**Proteome of cultured Giardia lamblia GS/M-83-H7 trophozoites [1-260 of 1560]**

GS/M-83-H7 is a clone of the human isolate GS and belongs to genetic assemblage B, whereas the widely used WB-derived clones belong to assemblage A. Trophozoites were grown axenically under anaerobic conditions in modified TYI-S-33 medium with adult bovine serum and analysed whole by shotgun proteomics. Proteins were matched against combined assemblage A and B databases, so a protein group shared by both assemblages may carry an assemblage A identifier.

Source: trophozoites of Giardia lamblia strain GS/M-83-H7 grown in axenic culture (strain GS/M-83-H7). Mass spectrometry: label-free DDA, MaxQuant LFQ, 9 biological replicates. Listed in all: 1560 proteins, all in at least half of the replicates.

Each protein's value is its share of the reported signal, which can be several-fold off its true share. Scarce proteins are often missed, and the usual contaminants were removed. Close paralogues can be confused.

| id | protein | abundance (%) | seen in |
| --- | --- | --- | --- |
| GL50803_4812 |  | 3.6 | 9/9 |
| GL50803_112312 |  | 3.2 | 9/9 |
| GSB_103676 | Tubulin alpha chain | 2.9 | 9/9 |
| GSB_152366 | Axoneme-associated protein GASP-180 | 2.4 | 9/9 |
| GL50803_136021 |  | 2.4 | 9/9 |
| GSB_10311 | ornithine carbamoyltransferase | 1.9 | 9/9 |
| GL50803_9779 |  | 1.7 | 9/9 |
| GSB_6687 | Glyceraldehyde-3-phosphate dehydrogenase | 1.5 | 9/9 |
| GSB_21942 | glutamate dehydrogenase (NADP(+)) | 1.3 | 9/9 |
| GSB_93358 | Alcohol dehydrogenase / Acetaldehyde dehydrogenase | 1.3 | 9/9 |
| GSB_9779 | Uridine phosphorylase | 1.2 | 9/9 |
| GSB_11118 | phosphopyruvate hydratase | 1.2 | 9/9 |
| GL50803_11654 |  | 1.1 | 9/9 |
| GL50803_16453 |  | 0.98 | 9/9 |
| GL50803_114609 |  | 0.95 | 9/9 |
| GL50803_9909 |  | 0.93 | 9/9 |
| GSB_88765 | Heat shock protein 70 | 0.91 | 9/9 |
| GL50803_27925 |  | 0.91 | 9/9 |
| GSB_153064 | Gamma giardin protein | 0.86 | 9/9 |
| GSB_13272 | Nucleoside hydrolase | 0.83 | 9/9 |
| GL50803_14521 |  | 0.81 | 9/9 |
| fba | Fructose-bisphosphate aldolase | 0.81 | 9/9 |
| GL50803_17121 |  | 0.79 | 9/9 |
| GL50803_006430 | 14-3-3 protein | 0.77 | 9/9 |
| GSB_15409 | Serine/threonine protein kinase | 0.73 | 9/9 |
| GSB_112103 | Arginine deiminase | 0.72 | 9/9 |
| GSB_17570 | Protein Translation Elongation factor 2 (EF-2) | 0.67 | 9/9 |
| GSB_150094 | C4 group specific protein | 0.65 | 9/9 |
| GSB_33769 | CoA-disulfide reductase NAD(P)H | 0.65 | 9/9 |
| GSB_11043 | fructose-bisphosphate aldolase | 0.59 | 9/9 |
| GSB_17063 | Pyruvate dehydrogenase (Ferredoxin/flavodoxin-dependent) | 0.55 | 9/9 |
| GSB_9704 | Transketolase | 0.54 | 9/9 |
| GL50803_90872 |  | 0.53 | 9/9 |
| GL50803_17547 |  | 0.52 | 9/9 |
| GSB_153725 | Tenascin family protein | 0.51 | 9/9 |
| GSB_152473 | Alpha-7.2 giardin | 0.51 | 9/9 |
| GL50803_137716 |  | 0.5 | 9/9 |
| GL50803_17163 |  | 0.5 | 9/9 |
| GL50803_33769 |  | 0.49 | 9/9 |
| GL50803_14373 |  | 0.49 | 9/9 |
| GL50803_98054 |  | 0.48 | 9/9 |
| GSB_12102 | Protein Translation Elongation Factor 1B subunit beta (EF-1Bb) | 0.47 | 9/9 |
| GSB_27925 | Ankyrin repeat protein | 0.47 | 9/9 |
| GSB_13864 | Cytosolic heat shock protein 90 | 0.46 | 9/9 |
| GSB_151942 | Variant-specific surface protein | 0.46 | 9/9 |
| GSB_90872 | Phosphoglycerate kinase | 0.45 | 9/9 |
| GSB_17254 | Phosphoglucomutase / Phosphomannomutase | 0.45 | 9/9 |
| GSB_114609 | pyruvate dehydrogenase (NADP(+)) | 0.42 | 9/9 |
| GSB_14285 | NADP-dependent malic enzyme | 0.4 | 9/9 |
| GL50803_14859 |  | 0.39 | 9/9 |
| GL50803_86511 |  | 0.37 | 9/9 |
| GSB_151420 | Uncharacterized protein | 0.37 | 9/9 |
| GL50803_86676 |  | 0.37 | 9/9 |
| GSB_151784 | Uncharacterized protein | 0.36 | 9/9 |
| GL50803_17060 |  | 0.36 | 9/9 |
| GSB_41212 | Chromosome segregation protein SMC | 0.36 | 9/9 |
| GSB_3593 | Alcohol dehydrogenase (NADP(+)) | 0.35 | 9/9 |
| GSB_3331 | malate dehydrogenase | 0.35 | 9/9 |
| GL50803_12102 |  | 0.35 | 9/9 |
| GSB_17153 | Alpha-11 giardin fourth annexin domain-containing protein | 0.34 | 9/9 |
| GSB_15411 | Serine/threonine protein kinase | 0.34 | 9/9 |
| GSB_13608 | Acetyl-CoA synthetase | 0.33 | 9/9 |
| GSB_16525 | LSU ribosomal protein L3P | 0.32 | 9/9 |
| GSB_8826 | Glucokinase | 0.32 | 9/9 |
| GSB_17090 | Putative SAM domain protein | 0.32 | 9/9 |
| GSB_86511 | ATP-dependent carboxylate-amine ligase, ATP-grasp domain protein | 0.32 | 9/9 |
| GSB_9909 | Pyruvate, phosphate dikinase | 0.32 | 9/9 |
| GL50803_12139 |  | 0.29 | 9/9 |
| GSB_9413 | Protein disulfide isomerase | 0.28 | 9/9 |
| GSB_12150 | Alanine aminotransferase | 0.28 | 9/9 |
| GSB_17249 | Viral A-type inclusion protein repeat protein | 0.27 | 9/9 |
| GSB_16745 | Ankyrin repeat protein | 0.27 | 9/9 |
| GSB_16453 | Carbamate kinase | 0.27 | 9/9 |
| GSB_15427 | Uncharacterized protein | 0.27 | 9/9 |
| GL50803_17395 |  | 0.26 | 9/9 |
| GL50803_16745 |  | 0.26 | 9/9 |
| GSB_4410 | Assemblin/beta giardin family protein | 0.26 | 9/9 |
| GL50803_17244 |  | 0.26 | 9/9 |
| GSB_5810 | Pyridoxamine 5'-phosphate oxidase N-terminal domain-containing protein | 0.26 | 9/9 |
| GL50803_15520 |  | 0.26 | 9/9 |
| GSB_14827 | SSU ribosomal protein S17P | 0.26 | 9/9 |
| GL50803_16867 |  | 0.25 | 9/9 |
| GL50803_17551 |  | 0.25 | 9/9 |
| GSB_8064 | Thiol disulfide oxidoreductase, DsbA family protein | 0.25 | 9/9 |
| GL50803_9413 |  | 0.25 | 9/9 |
| GSB_11654 | Alpha1-giardin | 0.25 | 9/9 |
| GSB_16343 | Chromosome segregation protein SMC | 0.24 | 9/9 |
| GSB_11247 | LSU ribosomal protein L13P | 0.24 | 9/9 |
| GSB_13561 | Elongation factor 1 beta, guanine nucleotide exchange domain protein | 0.23 | 9/9 |
| GSB_151087 | Ankyrin repeat protein | 0.23 | 9/9 |
| GSB_9848 |  | 0.23 | 9/9 |
| GL50803_16265 | Small ribosomal subunit protein eS1 | 0.22 | 9/9 |
| GL50803_17327 |  | 0.22 | 9/9 |
| GSB_13584 | Chromosome segregation protein SMC | 0.22 | 9/9 |
| GL50803_16387 | 60S ribosomal protein L18a | 0.22 | 9/9 |
| GSB_150655 | Histone H2B | 0.22 | 9/9 |
| GL50803_10429 |  | 0.22 | 9/9 |
| GL50803_19436 |  | 0.22 | 9/9 |
| GSB_8822 | phosphoglycerate mutase (2,3-diphosphoglycerate-independent) | 0.21 | 9/9 |
| GSB_17551 | Ankyrin repeat protein | 0.21 | 9/9 |
| GSB_8118 | Small ribosomal subunit protein uS5 | 0.21 | 9/9 |
| GL50803_8001 |  | 0.21 | 9/9 |
| GSB_155602 |  | 0.21 | 9/9 |
| GL50803_10255 |  | 0.2 | 9/9 |
| GSB_7796 | Putative annexin repeat protein | 0.2 | 9/9 |
| GL50803_10311 |  | 0.2 | 8/9 |
| GL50803_15832 |  | 0.2 | 9/9 |
| GSB_3861 | Alcohol dehydrogenase (NADP(+)) | 0.2 | 9/9 |
| GL50803_10167 |  | 0.2 | 9/9 |
| GSB_7999 | 40S ribosomal protein S3 | 0.2 | 9/9 |
| GL50803_14620 |  | 0.2 | 9/9 |
| GSB_152761 | Serine/threonine protein kinase | 0.19 | 9/9 |
| GSB_151580 | Variant-specific surface protein | 0.19 | 9/9 |
| GSB_14859 | Ankyrin repeat protein | 0.19 | 9/9 |
| GL50803_16086 |  | 0.18 | 9/9 |
| GSB_15551 | SSU ribosomal protein S18P | 0.18 | 9/9 |
| GL50803_11359 |  | 0.18 | 9/9 |
| GL50803_112103 |  | 0.18 | 9/9 |
| GL50803_7870 |  | 0.18 | 9/9 |
| GL50803_11301 |  | 0.18 | 9/9 |
| GSB_17568 | Ankyrin repeat protein | 0.18 | 9/9 |
| GL50803_14614 |  | 0.17 | 9/9 |
| GSB_10428 | LSU ribosomal protein L10AE | 0.17 | 9/9 |
| GL50803_3206 |  | 0.17 | 9/9 |
| GL50803_17054 |  | 0.17 | 9/9 |
| GSB_10885 | 4-alpha-glucanotransferase / Amylo-alpha-1,6-glucosidase | 0.17 | 9/9 |
| GSB_15046 | LSU ribosomal protein L24P | 0.17 | 9/9 |
| GSB_152367 | Putative ankyrin repeat protein | 0.17 | 9/9 |
| GSB_101278 | PPi-type phosphoenolpyruvate carboxykinase lobe 2 domain-containing protein | 0.17 | 9/9 |
| GSB_9030 | Protein 21.1 | 0.16 | 9/9 |
| GSB_153001 | 2,5-diketo-D-gluconic acid reductase | 0.16 | 9/9 |
| GSB_150024 | EGF-like domain-containing protein | 0.16 | 9/9 |
| GL50803_113553 |  | 0.16 | 9/9 |
| GSB_16779 | Cathepsin B-like cysteine proteinase | 0.16 | 9/9 |
| GSB_6171 | Uncharacterized protein | 0.16 | 9/9 |
| GL50803_7766 | Small ribosomal subunit protein uS2 | 0.16 | 9/9 |
| GL50803_14622 | 60S ribosomal protein L13 | 0.16 | 9/9 |
| GSB_17060 | Ankyrin repeat protein | 0.15 | 9/9 |
| GSB_151696 | EGF-like cyst protein | 0.15 | 9/9 |
| GSB_10091 |  | 0.15 | 9/9 |
| GSB_17143 | Pyruvate kinase | 0.15 | 9/9 |
| GSB_10167 | Chromosome segregation protein SMC | 0.15 | 9/9 |
| GL50803_98056 |  | 0.15 | 9/9 |
| GSB_150039 | Variant-specific surface protein | 0.15 | 9/9 |
| GL50803_11950 |  | 0.15 | 9/9 |
| GL50803_14551 |  | 0.15 | 9/9 |
| GSB_7878 | SSU ribosomal protein S11P | 0.15 | 9/9 |
| GSB_14329 | 40S ribosomal protein S7 | 0.15 | 9/9 |
| GSB_11359 | 40S ribosomal protein S4 | 0.15 | 9/9 |
| GSB_14993 | Pyrophosphate--fructose 6-phosphate 1-phosphotransferase | 0.15 | 9/9 |
| GL50803_28477 |  | 0.14 | 9/9 |
| GL50803_16824 |  | 0.14 | 9/9 |
| GL50803_16310 |  | 0.14 | 9/9 |
| GL50803_14049 |  | 0.14 | 9/9 |
| GSB_17053 | Ankyrin repeat protein | 0.14 | 9/9 |
| GSB_154177 | NAD(P)H:menadione oxidoreductase | 0.14 | 9/9 |
| GL50803_15869 |  | 0.13 | 9/9 |
| GSB_151412 | Histone H2A | 0.13 | 9/9 |
| GSB_16588 | LSU ribosomal protein L12AE | 0.13 | 9/9 |
| GL50803_27310 |  | 0.13 | 9/9 |
| GSB_15832 | Aminoacyl-histidine dipeptidase | 0.13 | 9/9 |
| GSB_16504 | Uncharacterized protein | 0.13 | 9/9 |
| GL50803_16431 |  | 0.13 | 9/9 |
| GL50803_5947 |  | 0.13 | 9/9 |
| GSB_14019 | Cathepsin B-like cysteine proteinase | 0.13 | 9/9 |
| GSB_1345 | LSU ribosomal protein L1P | 0.13 | 9/9 |
| GL50803_6135 |  | 0.12 | 9/9 |
| GL50803_14938 |  | 0.12 | 9/9 |
| GL50803_36069 |  | 0.12 | 9/9 |
| GL50803_6226 |  | 0.12 | 9/9 |
| GSB_14551 | Alpha-6 giardin | 0.12 | 9/9 |
| GL50803_10367 |  | 0.12 | 9/9 |
| GL50803_4652 |  | 0.12 | 9/9 |
| GSB_5845 | 40S ribosomal protein S8 | 0.12 | 9/9 |
| GSB_17056 | LSU ribosomal protein L6P | 0.12 | 9/9 |
| GSB_152041 | EGF-like domain-containing protein | 0.11 | 9/9 |
| GSB_7110 |  | 0.11 | 9/9 |
| GSB_5883 | Chromosome Segregation Family protein | 0.11 | 9/9 |
| GSB_112063 | Transporter, MFS superfamily protein | 0.11 | 9/9 |
| GSB_6242 | Translationally controlled tumor-like protein | 0.11 | 9/9 |
| GL50803_10358 |  | 0.11 | 9/9 |
| GL50803_12981 |  | 0.11 | 9/9 |
| GL50803_7444 |  | 0.11 | 9/9 |
| GSB_15127 | deoxyribose-phosphate aldolase | 0.11 | 9/9 |
| GSB_8360 | Acid sphingomyelinase-like phosphodiesterase | 0.11 | 9/9 |
| GSB_16652 | SSU ribosomal protein S15P | 0.11 | 9/9 |
| GSB_16532 | Ankyrin repeat protein | 0.11 | 9/9 |
| GSB_150958 | Putative RNA binding or ribonucleoprotein domain protein | 0.11 | 9/9 |
| GSB_3206 | Pyruvate kinase | 0.1 | 9/9 |
| GL50803_7439 |  | 0.1 | 9/9 |
| GSB_17547 | Large ribosomal subunit protein uL4 | 0.1 | 9/9 |
| GSB_4547 | SSU ribosomal protein S4P | 0.1 | 9/9 |
| GSB_17327 | Xaa-Pro dipeptidase | 0.1 | 9/9 |
| GSB_153135 | Desulfoferredoxin | 0.1 | 9/9 |
| GSB_4239 | Uncharacterized protein | 0.1 | 9/9 |
| GSB_7532 | H(+)-transporting two-sector ATPase | 0.1 | 9/9 |
| GL50803_15297 |  | 0.1 | 9/9 |
| GL50803_113677 |  | 0.1 | 9/9 |
| GSB_16824 | Ankyrin repeat protein | 0.1 | 9/9 |
| GSB_17054 | 60S acidic ribosomal protein P0 | 0.1 | 9/9 |
| GSB_151346 | Histone H3 | 0.099 | 9/9 |
| GL50803_12216 |  | 0.098 | 9/9 |
| GSB_8462 | LSU ribosomal protein L27E | 0.097 | 9/9 |
| GSB_16265 | Small ribosomal subunit protein eS1 | 0.097 | 9/9 |
| GL50803_21423 |  | 0.097 | 9/9 |
| GSB_16717 | START domain-containing protein | 0.095 | 9/9 |
| GL50803_29487 |  | 0.094 | 9/9 |
| GSB_154168 | Putative BRO1-like domain protein | 0.094 | 9/9 |
| GL50803_13475 |  | 0.094 | 9/9 |
| GSB_5333 |  | 0.093 | 9/9 |
| GSB_104685 |  | 0.093 | 9/9 |
| GSB_154285 | Ankyrin repeat protein | 0.093 | 9/9 |
| GSB_24537 | Uncharacterized protein | 0.093 | 9/9 |
| GSB_17585 | Ankyrin repeat protein | 0.092 | 9/9 |
| GL50803_22850 |  | 0.091 | 9/9 |
| GL50803_15499 |  | 0.091 | 9/9 |
| GL50803_1345 |  | 0.09 | 9/9 |
| GSB_22165 | mitogen-activated protein kinase kinase | 0.09 | 9/9 |
| GL50803_14670 |  | 0.089 | 9/9 |
| GSB_152750 | Uncharacterized protein | 0.089 | 9/9 |
| GSB_10521 | arginine--tRNA ligase | 0.089 | 9/9 |
| GSB_95593 | non-specific serine/threonine protein kinase | 0.088 | 9/9 |
| GSB_94463 | Uncharacterized protein | 0.088 | 9/9 |
| GSB_14699 | SSU ribosomal protein S12P | 0.087 | 9/9 |
| GSB_10919 | Putative plectin/S10 domain protein | 0.087 | 9/9 |
| GSB_6022 | SSU ribosomal protein S10P | 0.087 | 9/9 |
| GSB_5593 | LSU ribosomal protein L5P | 0.086 | 9/9 |
| GL50803_15048 |  | 0.086 | 9/9 |
| GSB_16125 | FAD dependent oxidoreductase | 0.086 | 9/9 |
| GSB_150537 | Phosphoenolpyruvate carboxykinase | 0.086 | 9/9 |
| GSB_5375 | non-specific serine/threonine protein kinase | 0.085 | 9/9 |
| GSB_150083 | Variant-specific surface protein | 0.084 | 9/9 |
| GSB_98056 | LSU ribosomal protein L22P | 0.083 | 9/9 |
| GSB_14521 | Thioredoxin peroxidase | 0.083 | 9/9 |
| GSB_14759 | 6-phosphogluconate dehydrogenase, decarboxylating | 0.083 | 9/9 |
| GSB_17364 | 40S ribosomal protein S26 | 0.082 | 9/9 |
| GSB_7870 | LSU ribosomal protein L23P | 0.082 | 9/9 |
| GSB_29487 | Protein disulfide isomerase | 0.082 | 9/9 |
| GSB_15228 | SSU ribosomal protein S8P | 0.081 | 9/9 |
| GSB_33862 | SSU ribosomal protein S12E | 0.081 | 9/9 |
| GL50803_16717 |  | 0.081 | 9/9 |
| GSB_5517 | LSU ribosomal protein L37AE | 0.08 | 9/9 |
| GSB_6133 | LSU ribosomal protein L29P | 0.079 | 9/9 |
| GL50803_19003 |  | 0.079 | 9/9 |
| GSB_16667 | ATP-dependent carboxylate-amine ligase, ATP-grasp domain protein | 0.078 | 9/9 |
| GL50803_10822 |  | 0.078 | 9/9 |
| GL50803_15410 |  | 0.077 | 9/9 |
| GSB_8528 | Uncharacterized protein | 0.077 | 9/9 |
| GL50803_102108 |  | 0.077 | 9/9 |
| GSB_16867 | ATPase, AAA family protein | 0.076 | 9/9 |
| GSB_15953 | Serine/threonine-protein kinase NEK | 0.074 | 9/9 |
| GL50803_12108 |  | 0.074 | 9/9 |
| GL50803_21628 |  | 0.073 | 9/9 |
| GSB_3643 | peptidylprolyl isomerase | 0.072 | 9/9 |
| GSB_16844 | Uncharacterized protein | 0.072 | 9/9 |
| GL50803_17563 |  | 0.072 | 9/9 |
| GSB_151524 | Seryl-tRNA synthetase | 0.071 | 9/9 |
| GSB_152891 | SSU ribosomal protein S19E | 0.071 | 9/9 |
| GL50803_3570 |  | 0.07 | 9/9 |
| GSB_16368 | LSU ribosomal protein L31E | 0.07 | 9/9 |

Abundant entries include alpha-tubulin, the axoneme-associated protein GASP-180 and gamma giardin, together with enzymes of anaerobic energy metabolism. These include glyceraldehyde-3-phosphate dehydrogenase, enolase, the bifunctional alcohol/acetaldehyde dehydrogenase, NADP-dependent glutamate dehydrogenase and pyruvate-ferredoxin oxidoreductase. Arginine deiminase and ornithine carbamoyltransferase of the arginine dihydrolase pathway are also prominent, as is a variant-specific surface protein (GSB_151942). The nine replicates are three cultures, each injected three times, not nine independent samples.